Ankib1 Ankyrin repeat and IBR domain-containing protein 1, Mus musculus [Q6ZPS6]

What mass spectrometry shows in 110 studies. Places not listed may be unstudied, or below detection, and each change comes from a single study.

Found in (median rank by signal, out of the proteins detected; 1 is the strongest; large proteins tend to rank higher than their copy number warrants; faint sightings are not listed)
hippocampal neurons; #2600 of 8000 (1 study)
cortical neurons (Mus musculus with West Nile virus); #2200 of 4800 (1 study)
IMG microglial cells; #2900 of 8100 (1 study)
B cells; #2900 of 7500 (1 study)
thalamus; #3200 of 8800 (1 study)
kidney; #2800 of 6300 (8 studies, middle half 2400 to 3500)
dentate gyrus granule cell layer; #2200 of 3700 (1 study)
femur; #2900 of 6200 (1 study)
colon epithelium (Mus musculus with Citrobacter rodentium); #2900 of 6300 (1 study)
embryonic fibroblasts; #3200 of 7700 (3 studies, 3100 to 4400)
cerebral cortex; #3300 of 7600 (2 studies, 2400 to 4200)
cortical neurons; #3000 of 6000 (3 studies, 2700 to 4100)
microglia; #3500 of 7800 (2 studies, 2900 to 4000)
testis; #3700 of 8900 (2 studies, 2700 to 4700)
NIH-3T3 cells; #3300 of 6800 (1 study)
mast cells; #3300 of 6600 (1 study)
pelvis; #3200 of 6100 (1 study)
brain; #3500 of 7400 (11 studies, middle half 3000 to 4500)
colon epithelial cells; #3600 of 7300 (2 studies, 3400 to 3700)
pancreatic cancer cells; #3500 of 7100 (1 study)
MIN6 cells; #3900 of 8300 (1 study)
CD8+ T cells; #3700 of 7700 (2 studies, 2400 to 5100)
subcutaneous adipose tissue; #4000 of 8700 (1 study)
prefrontal cortex; #3400 of 6300 (2 studies, 2900 to 4000)
liver; #3400 of 5900 (8 studies, middle half 1600 to 3800)
small intestine; #3700 of 6900 (1 study)
striatum; #4000 of 7800 (3 studies, 2900 to 5000)
forearm bone; #3700 of 6400 (1 study)
podocytes; #3900 of 7400 (1 study)
visceral adipose tissue; #4300 of 8700 (1 study)
hypothalamus; #3800 of 6600 (2 studies, 2800 to 4700)
retina; #3800 of 6700 (2 studies, 3500 to 4100)
MH22a cells; #3700 of 6300 (1 study)
activated CD4+ T cells; #3300 of 4800 (1 study)
cytotoxic T cells; #3800 of 6600 (1 study)
hippocampus; #3900 of 6500 (7 studies, 2600 to 4900)
bEnd.3 cells; #3600 of 5600 (1 study)
hepatoma cells; #4500 of 8600 (1 study)
bone marrow-derived macrophages; #4300 of 7800 (3 studies, 4000 to 5700)
pancreatic islets; #4500 of 8400 (3 studies, 4100 to 4900)
diaphragm; #3800 of 6100 (1 study)
cortical astrocytes; #4000 of 6500 (1 study)
brown adipose tissue; #4700 of 7900 (1 study)
fibroblasts; #4700 of 7900 (1 study)
primary neurons; #5000 of 9200 (1 study)
cerebellum; #4400 of 6600 (3 studies, 3300 to 4800)
glomeruli; #5300 of 9700 (1 study)
ML-1 cells; #4600 of 7000 (1 study)
sciatic nerve; #4600 of 7000 (3 studies, 2000 to 4900)
intestinal epithelial cells; #4700 of 7300 (1 study)
kidney tubules; #4500 of 6600 (1 study)
spinal cord macrophages; #5100 of 8400 (1 study)
embryo head; #4900 of 7400 (1 study)
B16-F10 cells; #5000 of 7400 (1 study)
lung; #5700 of 8800 (2 studies, 5500 to 6000)
dorsal root ganglion; #5500 of 7900 (3 studies, 3700 to 5500)

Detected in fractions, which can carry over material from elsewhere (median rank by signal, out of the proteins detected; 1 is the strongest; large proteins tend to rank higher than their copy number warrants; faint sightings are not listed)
cerebral cortex, synaptosomes; #1300 of 8100 (1 study)
hippocampus, synaptosomes; #1400 of 8100 (1 study)
cerebral cortex, cytosol; #1800 of 8200 (1 study)
hippocampus, cytosol; #1900 of 7800 (1 study)
cerebral cortex, synaptoneurosomes; #2100 of 8600 (1 study)

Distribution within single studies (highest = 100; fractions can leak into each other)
dorsal spinal cord 100, dorsal root ganglion 17, sciatic nerve 10

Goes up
activated vs naive — primary B cells from mouse lymph nodes — 2.4× (n=3)
LPS and IL-4 (24 h) vs naive — CD19+ B cells sorted from lymph nodes of adult C57BL/6 mice — 1.6× (n=3)
anti-CD40 + IL-4 (40 h) vs naive — B cells purified from lymph nodes of adult C57BL/6 mice — 5.4× (n=3)
anti-IgM + anti-CD40 (40 h) vs naive — B cells purified from lymph nodes of adult C57BL/6 mice — 3.2× (n=3)
anti-IgM + anti-CD40 + IL-4 (40 h) vs naive — B cells purified from lymph nodes of adult C57BL/6 mice — 3.3× (n=3)
anti-IgM + IL-4 (40 h) vs naive — B cells purified from lymph nodes of adult C57BL/6 mice — 3.9× (n=3)
high-fat diet vs normal chow diet — interscapular brown adipose tissue of mice — 1.4× (n=4)
Elp3 knockout vs control, both with 50 nM rapamycin — mouse EPP2 pancreatic cancer cells with doxycycline-induced Cas9 — 1.5× (n=5)
32 °C vs 37 °C, both in 350 mOsm/l medium — quiescent primary lung fibroblasts from mice, grown to confluence in culture — 1.5× (n=2)
poly(I:C) (10 µg/ml, 24 h) vs untrained — macrophages differentiated in culture from mouse Hoxb8 progenitors with M-CSF — 1.5× (n=4)
tirapazamine-resistant subline (kept in 5 µM tirapazamine) vs parental line — mouse MH22a hepatoma cells — 1.4× (n=3)
E15.5 vs E14 — neocortex lysate of CD-1 mice — 1.7× (n=3)
zygotene vs leptotene spermatocytes — sorted male germ cells from mouse testis — 2.4× (n=3)

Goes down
beta-cell Vps41 knockout vs floxed control — pancreatic islets of female mice — 1.8× (n=3)
early diplotene vs late pachytene spermatocytes — sorted male germ cells from mouse testis — 1.9× (n=3)

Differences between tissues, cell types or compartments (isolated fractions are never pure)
dorsal spinal cord vs dorsal root ganglia — Mus musculus — 5.8× higher (n=6)
kidney vs liver, ZT4 — Mus musculus nuclear extract — 3.2× higher (n=3)
kidney vs liver, ZT7 — Mus musculus nuclear extract — 4.6× higher (n=3)
kidney vs liver, ZT10 — Mus musculus nuclear extract — 3.2× higher (n=3)

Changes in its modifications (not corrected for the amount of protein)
S738 phosphorylation (Q6ZPS6): ruxolitinib and EPO vs EPO alone, wild-type JAK2 — mouse Ba/F3 pro-B cells expressing JAK2 — 1.9× lower (n=4)
S738 phosphorylation (Q6ZPS6): 32 °C vs 37 °C, both in 350 mOsm/l medium — quiescent primary lung fibroblasts from mice, grown to confluence in culture — 1.7× higher (n=2)
S827 phosphorylation (Q6ZPS6): dexamethasone vs untreated, both insulin-stimulated — mouse 3T3-L1 adipocytes differentiated in culture — 1.6× lower (n=4)
S885 phosphorylation (Q6ZPS6): insulin (100 nM, 10 min) vs no insulin, in control cells — mouse 3T3-L1 adipocytes differentiated in culture — 6.2× higher (n=6)
S886 phosphorylation (Q6ZPS6): BCNU and auranofin (2 h) vs untreated, both stimulated with insulin — 3T3-L1 adipocytes differentiated in culture from fibroblasts — 1.8× lower (n=4)
S886 phosphorylation (Q6ZPS6): TNF vs untreated, both insulin-stimulated — mouse 3T3-L1 adipocytes differentiated in culture — 1.8× lower (n=4)
S886 phosphorylation (Q6ZPS6): day 3 vs day 1 after plating, Erk1 R84H — mouse NIH3T3 cell clones stably expressing human Erk1 — 2.2× lower (n=3)
S906 phosphorylation (Q6ZPS6): insulin (100 nM, 10 min) vs no insulin, in control cells — mouse 3T3-L1 adipocytes differentiated in culture — 2.9× higher (n=6)
S906 phosphorylation (Q6ZPS6): insulin (100 nM, 10 min) vs no insulin, in TNF-treated cells — mouse 3T3-L1 adipocytes differentiated in culture — 5× higher (n=4)
S906 phosphorylation (Q6ZPS6): insulin (100 nM, 10 min) vs no insulin, in MPQ-treated cells — mouse 3T3-L1 adipocytes differentiated in culture — 5.9× higher (n=4)
S907 phosphorylation (Q6ZPS6): insulin (100 nM, 10 min) vs no insulin, in control cells — mouse 3T3-L1 adipocytes differentiated in culture — 6.1× higher (n=6)